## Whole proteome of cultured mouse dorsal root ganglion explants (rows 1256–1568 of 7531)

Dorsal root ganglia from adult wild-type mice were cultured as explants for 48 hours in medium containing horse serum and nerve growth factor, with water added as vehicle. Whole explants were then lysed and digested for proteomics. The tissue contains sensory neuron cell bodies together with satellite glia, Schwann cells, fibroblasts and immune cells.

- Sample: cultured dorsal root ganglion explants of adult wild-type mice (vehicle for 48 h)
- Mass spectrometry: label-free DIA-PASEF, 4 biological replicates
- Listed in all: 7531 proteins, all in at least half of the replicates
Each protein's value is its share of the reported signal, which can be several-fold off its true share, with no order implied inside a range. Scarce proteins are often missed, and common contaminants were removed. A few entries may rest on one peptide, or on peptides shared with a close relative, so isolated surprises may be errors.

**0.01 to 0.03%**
Gene,Name
Abce1,ATP-binding cassette sub-family E member 1
Acad8,"Isobutyryl-CoA dehydrogenase, mitochondrial"
Acadsb,"Short/branched chain specific acyl-CoA dehydrogenase, mitochondrial"
Acox1,Peroxisomal acyl-coenzyme A oxidase 1
Acsf2,"Medium-chain acyl-CoA ligase ACSF2, mitochondrial"
Add2,Beta-adducin
Adnp,Activity-dependent neuroprotector homeobox protein
Adrm1,Proteasomal ubiquitin receptor ADRM1
Adsl,Adenylosuccinate lyase
Afg3l2,Mitochondrial inner membrane m-AAA protease component AFG3L2
Aifm1,"Apoptosis-inducing factor 1, mitochondrial"
Aimp2,Aminoacyl tRNA synthase complex-interacting multifunctional protein 2
Aip,AH receptor-interacting protein
Ak1,Adenylate kinase isoenzyme 1
Aldh3a2,Aldehyde dehydrogenase family 3 member A2
Ampd1,AMP deaminase 1
Amph,Amphiphysin
Ank2,Ankyrin-2
Anp32e,Acidic leucine-rich nuclear phosphoprotein 32 family member E
Anxa3,Annexin A3
Api5,Apoptosis inhibitor 5
Apod,Apolipoprotein D
Apool,MICOS complex subunit Mic27
Arfgap2,ADP-ribosylation factor GTPase-activating protein 2
Arl3,ADP-ribosylation factor-like protein 3
Arpc3,Actin-related protein 2/3 complex subunit 3
Atad1,Outer mitochondrial transmembrane helix translocase
Atic,Bifunctional purine biosynthesis protein ATIC
Atp1b2,Sodium/potassium-transporting ATPase subunit beta-2
Atp2b4,Plasma membrane calcium-transporting ATPase 4
Atp6v0a1,V-type proton ATPase 116 kDa subunit a 1
Atp6v1d,V-type proton ATPase subunit D
Atp6v1g1,V-type proton ATPase subunit G 1
B2m,Beta-2-microglobulin
Blvra,Biliverdin reductase A
Bpnt1,"3'(2'),5'-bisphosphate nucleotidase 1"
Bpnt2,"Golgi-resident adenosine 3',5'-bisphosphate 3'-phosphatase"
Brox,BRO1 domain-containing protein BROX
C1qc,Complement C1q subcomponent subunit C
Cadps,Calcium-dependent secretion activator 1
Capza1,F-actin-capping protein subunit alpha-1
Cars1,"Cysteine--tRNA ligase, cytoplasmic"
Cbr4,3-oxoacyl-[acyl-carrier-protein] reductase
Cda,Cytidine deaminase
Cdc37,Hsp90 co-chaperone Cdc37
Cept1,Choline/ethanolaminephosphotransferase 1
Cers2,Ceramide synthase 2
Ces1,Liver carboxylesterase 1
Chid1,Chitinase domain-containing protein 1
Chmp3,Charged multivesicular body protein 3
Clip1,CAP-Gly domain-containing linker protein 1
Clip2,CAP-Gly domain-containing linker protein 2
Cntn1,Contactin-1
Colgalt1,Procollagen galactosyltransferase 1
Cope,Coatomer subunit epsilon
Copg1,Coatomer subunit gamma-1
Copg2,Coatomer subunit gamma-2
Cops2,COP9 signalosome complex subunit 2
Cops3,COP9 signalosome complex subunit 3
Cops5,COP9 signalosome complex subunit 5
Coro1b,Coronin-1B
Coro1c,Coronin-1C
Cox7b,"Cytochrome c oxidase subunit 7B, mitochondrial"
Cox7c,"Cytochrome c oxidase subunit 7C, mitochondrial"
Cpe,Carboxypeptidase E
Crym,Ketimine reductase mu-crystallin
Cse1l,Exportin-2
Ctnna3,Catenin alpha-3
Ctnnb1,Catenin beta-1
Ctsa,Lysosomal protective protein
Cul4b,Cullin-4B
Dbnl,Drebrin-like protein
Dctn3,Dynactin subunit 3
Ddb1,DNA damage-binding protein 1
Ddx21,Nucleolar RNA helicase 2
Ddx58,
Dhrs4,Dehydrogenase/reductase SDR family member 4
Dnaja1,DnaJ homolog subfamily A member 1
Dnajc3,DnaJ homolog subfamily C member 3
Dpp6,A-type potassium channel modulatory protein DPP6
Dpp7,Dipeptidyl peptidase 2
Dpysl4,Dihydropyrimidinase-related protein 4
Dusp3,Dual specificity protein phosphatase 3
Dync1li2,Cytoplasmic dynein 1 light intermediate chain 2
Dynlrb1,Dynein light chain roadblock-type 1
Ebp,"3-beta-hydroxysteroid-Delta(8),Delta(7)-isomerase"
Ech1,"Delta(3,5)-Delta(2,4)-dienoyl-CoA isomerase, mitochondrial"
Eif3h,Eukaryotic translation initiation factor 3 subunit H
Eif4a3,Eukaryotic initiation factor 4A-III
Eif5,Eukaryotic translation initiation factor 5
Elob,Elongin-B
Emb,Embigin
Emc3,ER membrane protein complex subunit 3
Emc7,Endoplasmic reticulum membrane protein complex subunit 7
Eml2,Echinoderm microtubule-associated protein-like 2
Fabp3,"Fatty acid-binding protein, heart"
FAM120A,Constitutive coactivator of PPAR-gamma-like protein 1
Fam171a2,Protein FAM171A2
Fermt2,Fermitin family homolog 2
Fkbp10,Peptidyl-prolyl cis-trans isomerase FKBP10
Fkbp1a,Peptidyl-prolyl cis-trans isomerase FKBP1A
Gabarapl2,Gamma-aminobutyric acid receptor-associated protein-like 2
Gap43,Neuromodulin
Gatad1,GATA zinc finger domain-containing protein 1
Gbp2,Guanylate-binding protein 2
Gdap1,Ganglioside-induced differentiation-associated protein 1
Gdpd1,Lysophospholipase D GDPD1
Gemin5,Gem-associated protein 5
Ggt7,Glutathione hydrolase 7
Gpm6b,Neuronal membrane glycoprotein M6-b
Gps1,COP9 signalosome complex subunit 1
Gsk3b,Glycogen synthase kinase-3 beta
Gstm7,Glutathione S-transferase Mu 7
Gtf2i,General transcription factor II-I
Hdgf,Hepatoma-derived growth factor
Hmgn2,Non-histone chromosomal protein HMG-17
Hnrnpa0,Heterogeneous nuclear ribonucleoprotein A0
Hnrnph2,Heterogeneous nuclear ribonucleoprotein H2
Hsdl1,Inactive hydroxysteroid dehydrogenase-like protein 1
Hspa4l,Heat shock 70 kDa protein 4L
Htt,Huntingtin
Iap,
Igsf8,Immunoglobulin superfamily member 8
Ilf3,Interleukin enhancer-binding factor 3
Ina,Alpha-internexin
Inpp1,Inositol polyphosphate 1-phosphatase
Ipo7,Importin-7
Iqgap1,Ras GTPase-activating-like protein IQGAP1
Isg15,Ubiquitin-like protein ISG15
Itm2b,Integral membrane protein 2B
Itsn1,Intersectin-1
Kif3a,Kinesin-like protein KIF3A
Kif5c,Kinesin heavy chain isoform 5C
Lancl1,Glutathione S-transferase LANCL1
Letmd1,LETM1 domain-containing protein 1
Lgmn,Legumain
Lims1,LIM and senescent cell antigen-like-containing domain protein 1
Lin7a,Protein lin-7 homolog A
Lman2l,VIP36-like protein
Lmnb1,Lamin-B1
Lmnb2,Lamin-B2
Lonp1,"Lon protease homolog, mitochondrial"
Macf1,
Macrod1,ADP-ribose glycohydrolase MACROD1
Mapk10,Mitogen-activated protein kinase 10
Marcksl1,MARCKS-related protein
Mcpt4,Mast cell protease 4
Mecr,"Enoyl-[acyl-carrier-protein] reductase, mitochondrial"
Mesd,LRP chaperone MESD
Mettl14,N(6)-adenosine-methyltransferase non-catalytic subunit METTL14
Mfsd10,Major facilitator superfamily domain-containing protein 10
Mical1,[F-actin]-monooxygenase MICAL1
Mpdu1,Mannose-P-dolichol utilization defect 1 protein
Mri1,Methylthioribose-1-phosphate isomerase
Mrps26,Small ribosomal subunit protein mS26
Mtpn,Myotrophin
Mybbp1a,Myb-binding protein 1A
Myo1c,Unconventional myosin-Ic
Naga,Alpha-N-acetylgalactosaminidase
Nampt,Nicotinamide phosphoribosyltransferase
Nans,N-acetylneuraminate-9-phosphate synthase
Naxd,ATP-dependent (S)-NAD(P)H-hydrate dehydratase
Ndufa2,NADH dehydrogenase [ubiquinone] 1 alpha subcomplex subunit 2
Ndufb4,NADH dehydrogenase [ubiquinone] 1 beta subcomplex subunit 4
Nedd4l,E3 ubiquitin-protein ligase NEDD4-like
Niban1,Protein Niban 1
Nipsnap3b,Protein NipSnap homolog 3B
Npc1,NPC intracellular cholesterol transporter 1
Npc2,NPC intracellular cholesterol transporter 2
Nploc4,Nuclear protein localization protein 4 homolog
Nptx1,Neuronal pentraxin-1
Nt5dc3,5'-nucleotidase domain-containing protein 3
Nt5e,5'-nucleotidase
Nup93,Nuclear pore complex protein Nup93
Ostc,Oligosaccharyltransferase complex subunit OSTC
P4ha1,Prolyl 4-hydroxylase subunit alpha-1
Pacsin1,Protein kinase C and casein kinase substrate in neurons protein 1
Pcca,"Propionyl-CoA carboxylase alpha chain, mitochondrial"
Pccb,"Propionyl-CoA carboxylase beta chain, mitochondrial"
Pdcd5,Programmed cell death protein 5
Pdk3,"[Pyruvate dehydrogenase (acetyl-transferring)] kinase isozyme 3, mitochondrial"
Pdxdc1,Pyridoxal-dependent decarboxylase domain-containing protein 1
Pgp,Glycerol-3-phosphate phosphatase
Phpt1,14 kDa phosphohistidine phosphatase
Picalm,Phosphatidylinositol-binding clathrin assembly protein
Pirt,Phosphoinositide-interacting protein
Pitrm1,"Presequence protease, mitochondrial"
Plcb3,"1-phosphatidylinositol 4,5-bisphosphate phosphodiesterase beta-3"
Plpbp,Pyridoxal phosphate homeostasis protein
Plpp3,Phospholipid phosphatase 3
Pnp,Purine nucleoside phosphorylase
Poglut1,Protein O-glucosyltransferase 1
Ppa2,"Inorganic pyrophosphatase 2, mitochondrial"
Ppid,Peptidyl-prolyl cis-trans isomerase D
Ppm1a,Protein phosphatase 1A
Ppme1,Protein phosphatase methylesterase 1
Ppp1r7,Protein phosphatase 1 regulatory subunit 7
Ppp2r5b,Serine/threonine-protein phosphatase 2A 56 kDa regulatory subunit beta isoform
Prkar1a,cAMP-dependent protein kinase type I-alpha regulatory subunit
Prkar2a,cAMP-dependent protein kinase type II-alpha regulatory subunit
Prkar2b,cAMP-dependent protein kinase type II-beta regulatory subunit
Prkcd,Protein kinase C delta type
Prkg1,cGMP-dependent protein kinase 1
Prpf19,Pre-mRNA-processing factor 19
Prpf38b,Pre-mRNA-splicing factor 38B
Prune1,Exopolyphosphatase PRUNE1
Prune2,Protein prune homolog 2
Psmd7,26S proteasome non-ATPase regulatory subunit 7
Psmd8,26S proteasome non-ATPase regulatory subunit 8
Psme2,Proteasome activator complex subunit 2
Ptbp3,Polypyrimidine tract-binding protein 3
Ptcd3,Small ribosomal subunit protein mS39
Ptma,Prothymosin alpha
Ptpa,Serine/threonine-protein phosphatase 2A activator
Pycr2,Pyrroline-5-carboxylate reductase 2
Pygm,"Glycogen phosphorylase, muscle form"
Rab11fip5,Rab11 family-interacting protein 5
Rab35,Ras-related protein Rab-35
Rab3gap2,Rab3 GTPase-activating protein non-catalytic subunit
Raly,RNA-binding protein Raly
Rbfox1,RNA binding protein fox-1 homolog 1
Rdx,Radixin
Rexo2,"Oligoribonuclease, mitochondrial"
Rheb,GTP-binding protein Rheb
Rhog,Rho-related GTP-binding protein RhoG
Rock2,Rho-associated protein kinase 2
Rph3a,Rabphilin-3A
Rpl22l1,Ribosomal protein eL22-like 1
Rpl32,Large ribosomal subunit protein eL32
Rps29,Small ribosomal subunit protein uS14
Ruvbl1,RuvB-like 1
S100a11,Protein S100-A11
Sacs,Sacsin
Sbds,Ribosome maturation protein SBDS
Sccpdh,Saccharopine dehydrogenase-like oxidoreductase
Sdcbp,Syntenin-1
Sec11a,Signal peptidase complex catalytic subunit SEC11A
Sec31a,Protein transport protein Sec31A
Selenof,Selenoprotein F
Septin6,Septin-6
Sf3b3,Splicing factor 3B subunit 3
Sgpl1,Sphingosine-1-phosphate lyase 1
Sh3bgrl,Adapter Sh3bgrl
Sh3glb2,Endophilin-B2
Shroom2,Protein Shroom2
Sirt2,NAD-dependent protein deacetylase sirtuin-2
Slc17a6,Vesicular glutamate transporter 2
Slc25a24,Mitochondrial adenyl nucleotide antiporter SLC25A24
Slc25a25,Mitochondrial adenyl nucleotide antiporter SLC25A25
Slc27a4,Long-chain fatty acid transport protein 4
Slc7a5,Large neutral amino acids transporter small subunit 1
Slmap,Sarcolemmal membrane-associated protein
Snrnp70,U1 small nuclear ribonucleoprotein 70 kDa
Snrpa,U1 small nuclear ribonucleoprotein A
Sntb1,Beta-1-syntrophin
Snx12,Sorting nexin-12
Snx3,Sorting nexin-3
Sorbs2,Sorbin and SH3 domain-containing protein 2
Sord,Sorbitol dehydrogenase
Spata5,
Spcs1,Signal peptidase complex subunit 1
Spcs2,Signal peptidase complex subunit 2
Spcs3,Signal peptidase complex subunit 3
Spock2,Testican-2
Spp1,Osteopontin
Sptlc2,Serine palmitoyltransferase 2
Srm,Spermidine synthase
Srprb,Signal recognition particle receptor subunit beta
Srsf4,Serine/arginine-rich splicing factor 4
St8sia3,"Alpha-N-acetylneuraminate alpha-2,8-sialyltransferase ST8SIA3"
Stam,Signal transducing adapter molecule 1
Stat3,Signal transducer and activator of transcription 3
Stk24,Serine/threonine-protein kinase 24
Syne1,Nesprin-1
Synj1,Synaptojanin-1
Syvn1,E3 ubiquitin-protein ligase synoviolin
Tax1bp3,Tax1-binding protein 3
Tcea1,Transcription elongation factor A protein 1
Tes,Testin
Tgm2,Protein-glutamine gamma-glutamyltransferase 2
Tgoln1,Trans-Golgi network integral membrane protein 1
Thbs1,Thrombospondin-1
Timm44,Mitochondrial import inner membrane translocase subunit TIM44
Timp1,Metalloproteinase inhibitor 1
Tinagl1,Tubulointerstitial nephritis antigen-like
Tlcd3b,Ceramide synthase
Tln2,Talin-2
Tm9sf3,Transmembrane 9 superfamily member 3
Tmed4,Transmembrane emp24 domain-containing protein 4
Tmed5,Transmembrane emp24 domain-containing protein 5
Tmem30a,Cell cycle control protein 50A
Tmpo,
Tomm22,Mitochondrial import receptor subunit TOM22 homolog
Top1,DNA topoisomerase 1
Tpd52l2,Tumor protein D54
Tppp,Tubulin polymerization-promoting protein
Tpst1,Protein-tyrosine sulfotransferase 1
Trarg1,Trafficking regulator of GLUT4 1
Trim28,Transcription intermediary factor 1-beta
Trim3,Tripartite motif-containing protein 3
U2af2,Splicing factor U2AF 65 kDa subunit
Uba2,SUMO-activating enzyme subunit 2
Ugdh,UDP-glucose 6-dehydrogenase
Ugp2,UTP--glucose-1-phosphate uridylyltransferase
Uqcc2,Ubiquinol-cytochrome c reductase complex assembly factor 2
Uqcrb,Cytochrome b-c1 complex subunit 7
Usp7,Ubiquitin carboxyl-terminal hydrolase 7
Usp9x,Ubiquitin carboxyl-terminal hydrolase 9X
Vamp4,Vesicle-associated membrane protein 4
Vps29,Vacuolar protein sorting-associated protein 29
Ybx3,Y-box-binding protein 3
Ykt6,Synaptobrevin homolog YKT6
Zadh2,